## Rattus norvegicus Sh3bp1, SH3 domain-binding protein 1

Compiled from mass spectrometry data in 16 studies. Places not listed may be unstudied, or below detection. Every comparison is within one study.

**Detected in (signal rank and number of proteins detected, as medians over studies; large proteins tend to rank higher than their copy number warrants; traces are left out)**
- thymus  rank 1100 of 3800 (1 study)
- spleen  rank 1100 of 2600 (1 study)
- INS-1 cells  rank 1600 of 5000 (1 study)
- INS-1 832/13 cells  rank 1300 of 3200 (1 study)
- NR8383 cells  rank 2200 of 6000 (1 study)
- INS-1E cells  rank 2300 of 6300 (2 studies, 860 to 3800)
- spinal cord  rank 2900 of 6000 (2 studies, 2400 to 3400)
- lung  rank 3500 of 7600 (2 studies, 3200 to 3800)
- heart primordium  rank 3500 of 7200 (1 study)
- primitive heart tube  rank 3600 of 7100 (1 study)
- neurointermediate lobe of pituitary  rank 4300 of 7400 (2 studies, 3500 to 5000)
- kidney  rank 4700 of 7600 (2 studies, 4100 to 5300)

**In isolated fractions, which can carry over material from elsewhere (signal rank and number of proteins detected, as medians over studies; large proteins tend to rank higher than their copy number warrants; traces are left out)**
- INS-1E cells, cytoplasm  rank 1700 of 6800 (1 study)

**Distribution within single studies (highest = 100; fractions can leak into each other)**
- fractions of INS-1E cells: cytoplasm 100, whole 31, nucleus 7, membranes 4

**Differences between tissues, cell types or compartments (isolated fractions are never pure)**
- cytoplasm vs total lysate — Rattus norvegicus INS-1E cells — 2.4× higher (n=3)
- membrane fraction vs total lysate — Rattus norvegicus INS-1E cells — 8.6× lower (n=3)
- nucleus vs total lysate — Rattus norvegicus INS-1E cells — 4.8× lower (n=3)